Proximity labelling of CLUH neighbours with BioID2 in human HCT116 cells

HCT116 colon carcinoma cells stably expressing mouse CLUH fused to the promiscuous biotin ligase BioID2 were given biotin for 24 hours, and biotinylated proteins were captured on streptavidin beads; cells expressing GFP fused to BioID2 served as the background control. BioID marks proteins that come within roughly ten nanometres of the bait, including transient neighbours that would not survive a conventional pull-down.

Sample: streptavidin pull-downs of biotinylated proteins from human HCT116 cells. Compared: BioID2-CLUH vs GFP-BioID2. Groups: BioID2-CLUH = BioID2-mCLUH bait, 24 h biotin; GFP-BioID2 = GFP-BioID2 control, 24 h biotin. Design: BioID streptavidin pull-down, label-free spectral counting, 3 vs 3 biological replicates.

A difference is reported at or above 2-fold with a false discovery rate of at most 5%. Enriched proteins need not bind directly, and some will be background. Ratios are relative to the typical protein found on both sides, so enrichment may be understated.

Of 1609 proteins tested, 81 were enriched.

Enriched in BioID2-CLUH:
CLUH (Clustered mitochondria protein homolog): 1600-fold, 3/3 agree, q=5e-05; SPAG5 (Sperm-associated antigen 5): 240-fold, 3/3 agree, q=0.0002; IMMT (MICOS complex subunit MIC60): 88-fold, 3/3 agree, q=0.0002; IFT74 (Intraflagellar transport protein 74 homolog): 56-fold, 3/3 agree, q=0.0002; LRPPRC (Leucine-rich PPR motif-containing protein, mitochondrial): 50-fold, 3/3 agree, q=0.0006; DLD (Dihydrolipoyl dehydrogenase, mitochondrial): 31-fold, 3/3 agree, q=0.0005; ALDH18A1 (Delta-1-pyrroline-5-carboxylate synthase): 20-fold, 3/3 agree, q=0.0003; HADHA (Trifunctional enzyme subunit alpha, mitochondrial): 14-fold, 3/3 agree, q=0.003; MDH2 (Malate dehydrogenase, mitochondrial): 13-fold, 3/3 agree, q=0.01; STAU2 (Double-stranded RNA-binding protein Staufen homolog 2): 13-fold, 3/3 agree, q=0.0003; STAU1 (Double-stranded RNA-binding protein Staufen homolog 1): 13-fold, 3/3 agree, q=0.0002; HSPD1 (60 kDa heat shock protein, mitochondrial): 11-fold, 3/3 agree, q=0.0002; HSPA9 (Stress-70 protein, mitochondrial): 11-fold, 3/3 agree, q=0.0004; ACAT1 (Acetyl-CoA acetyltransferase, mitochondrial): 10-fold, 3/3 agree, q=0.008; UQCRC2 (Cytochrome b-c1 complex subunit 2, mitochondrial): 9.5-fold, 3/3 agree, q=0.003; ALDOC (Fructose-bisphosphate aldolase C): 9.3-fold, 3/3 agree, q=0.03; PCK2 (Phosphoenolpyruvate carboxykinase [GTP], mitochondrial): 8.9-fold, 3/3 agree, q=0.02; LETM1 (Mitochondrial proton/calcium exchanger protein): 7.8-fold, 3/3 agree, q=0.03; TMCO4 (Transmembrane and coiled-coil domain-containing protein 4): 6.1-fold, 3/3 agree, q=0.05; EGLN1 (Egl nine homolog 1): 5.8-fold, 3/3 agree, q=0.03.
CPNE7 (Copine-7): 5.7-fold, 3/3 agree, q=0.05; ATP5F1B (ATP synthase F(1) complex subunit beta, mitochondrial): 5.6-fold, 3/3 agree, q=0.03; TRA2A (Transformer-2 protein homolog alpha): 5.5-fold, 3/3 agree, q=0.02; H2BC4/H2BC5/H2BC9/… (Histone H2B type 1-C/E/F/G/I): 5-fold, 3/3 agree, q=0.04; SPATS2 (Spermatogenesis-associated serine-rich protein 2): 4.9-fold, 3/3 agree, q=0.03; DPP3 (Dipeptidyl peptidase 3): 4.8-fold, 3/3 agree, q=0.02; RPL7A (Large ribosomal subunit protein eL8): 4.7-fold, 3/3 agree, q=0.003; RPS4X (Small ribosomal subunit protein eS4, X isoform): 4.3-fold, 3/3 agree, q=0.009; ATP5F1A (ATP synthase F(1) complex subunit alpha, mitochondrial): 4.2-fold, 3/3 agree, q=0.001; IBTK (Inhibitor of Bruton tyrosine kinase): 3.9-fold, 3/3 agree, q=0.02; PLRG1 (Pleiotropic regulator 1): 3.6-fold, 3/3 agree, q=0.04; TRAP1 (Heat shock protein 75 kDa, mitochondrial): 3.5-fold, 3/3 agree, q=0.005; SLC25A3 (Phosphate carrier protein, mitochondrial): 3.4-fold, 3/3 agree, q=0.03; TANC1 (Protein TANC1): 3.4-fold, 3/3 agree, q=0.01; NMT1 (Glycylpeptide N-tetradecanoyltransferase 1): 3.2-fold, 3/3 agree, q=0.05; HMGA2 (High mobility group protein HMGI-C): 3.2-fold, 3/3 agree, q=0.03; CCDC124 (Coiled-coil domain-containing protein 124): 3.2-fold, 3/3 agree, q=0.02; LUC7L (Putative RNA-binding protein Luc7-like 1): 3.2-fold, 3/3 agree, q=0.05; HNRNPA2B1 (Heterogeneous nuclear ribonucleoproteins A2/B1): 3-fold, 3/3 agree, q=0.009; ATXN2 (Ataxin-2): 2.9-fold, 3/3 agree, q=0.04.
RPL8 (Large ribosomal subunit protein uL2): 2.7-fold, 3/3 agree, q=0.04; DHX29 (ATP-dependent RNA helicase DHX29): 2.7-fold, 3/3 agree, q=0.003; MTHFD1 (C-1-tetrahydrofolate synthase, cytoplasmic): 2.7-fold, 3/3 agree, q=0.03; RSRC1 (Serine/Arginine-related protein 53): 2.6-fold, 3/3 agree, q=0.005; HMGA1 (High mobility group protein HMG-I/HMG-Y): 2.6-fold, 3/3 agree, q=0.009; ATAD3A (ATPase family AAA domain-containing protein 3A): 2.5-fold, 3/3 agree, q=0.02; ANKHD1 (Ankyrin repeat and KH domain-containing protein 1): 2.5-fold, 3/3 agree, q=0.02; SERBP1 (Plasminogen activator inhibitor 1 RNA-binding protein): 2.5-fold, 3/3 agree, q=0.03; PPIG (Peptidyl-prolyl cis-trans isomerase G): 2.4-fold, 3/3 agree, q=0.03; TCF25 (Ribosome quality control complex subunit TCF25): 2.4-fold, 3/3 agree, q=0.04; SREK1IP1 (Protein SREK1IP1): 2.4-fold, 3/3 agree, q=0.02; RPL15 (Large ribosomal subunit protein eL15): 2.4-fold, 3/3 agree, q=0.009; UBA1 (Ubiquitin-like modifier-activating enzyme 1): 2.2-fold, 3/3 agree, q=0.01; RPL3 (Large ribosomal subunit protein uL3): 2.2-fold, 3/3 agree, q=0.05; RNF219 (RING finger protein 219): 2.2-fold, 3/3 agree, q=0.02; XRN1 (5'-3' exoribonuclease 1): 2.1-fold, 3/3 agree, q=0.03; TXN (Thioredoxin): 2.1-fold, 3/3 agree, q=0.04; SRSF2 (Serine/arginine-rich splicing factor 2): 2.1-fold, 3/3 agree, q=0.02; RBM39 (RNA-binding protein 39): 2-fold, 3/3 agree, q=0.007.

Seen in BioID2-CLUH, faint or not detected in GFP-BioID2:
NDUFS1 (NADH-ubiquinone oxidoreductase 75 kDa subunit, mitochondrial): 3/3 replicates; PPA2 (Inorganic pyrophosphatase 2, mitochondrial): 3/3 replicates; OAT (Ornithine aminotransferase, mitochondrial): 3/3 replicates; VWA8 (von Willebrand factor A domain-containing protein 8): 3/3 replicates; IARS2 (Isoleucine--tRNA ligase, mitochondrial): 3/3 replicates; GLS (Glutaminase kidney isoform, mitochondrial): 3/3 replicates; ALDH6A1 (Methylmalonate-semialdehyde/malonate-semialdehyde dehydrogenase [acylating], mitochondrial): 3/3 replicates; RPL26 (Large ribosomal subunit protein uL24): 3/3 replicates; PITRM1 (Presequence protease, mitochondrial): 3/3 replicates; L2HGDH (L-2-hydroxyglutarate dehydrogenase, mitochondrial): 3/3 replicates; KNSTRN (Small kinetochore-associated protein): 3/3 replicates; OPA1 (Dynamin-like GTPase OPA1, mitochondrial): 3/3 replicates; SPATS2L (SPATS2-like protein): 3/3 replicates; OGDH (2-oxoglutarate dehydrogenase complex component E1): 3/3 replicates; PNPT1 (Polyribonucleotide nucleotidyltransferase 1, mitochondrial): 3/3 replicates; CPS1 (Carbamoyl-phosphate synthase [ammonia], mitochondrial): 3/3 replicates; IRAK1 (Interleukin-1 receptor-associated kinase 1): 3/3 replicates; HLTF (Helicase-like transcription factor): 3/3 replicates; ANKRD17 (Ankyrin repeat domain-containing protein 17): 3/3 replicates.
PDHX (Pyruvate dehydrogenase protein X component, mitochondrial): 3/3 replicates; LONP1 (Lon protease homolog, mitochondrial): 3/3 replicates; UBE2H (Ubiquitin-conjugating enzyme E2 H): 3/3 replicates.

Apart from SPAG5 and KNSTRN, the enriched set is dominated by nucleus-encoded mitochondrial proteins such as IMMT, LRPPRC, DLD, HADHA, MDH2, HSPD1 and HSPA9, together with the RNA-binding proteins STAU1 and STAU2 and some ribosomal proteins. Because CLUH is cytosolic, labelling of mitochondrial proteins is thought to occur on newly made precursors in the cytosol before import, so this reflects proximity rather than stable binding.